== Cytochrome b-c1 complex subunit Rieske, mitochondrial (fes-1), Neurospora crassa ==

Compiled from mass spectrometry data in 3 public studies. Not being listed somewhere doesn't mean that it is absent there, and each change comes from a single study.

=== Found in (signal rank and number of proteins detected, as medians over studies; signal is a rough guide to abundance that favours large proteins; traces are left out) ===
- conidia	no. 360 of 3600 (1 study)
- cultured cells	no. 530 of 3200 (2 studies, 320 to 730)
- mycelium	no. 660 of 3600 (1 study)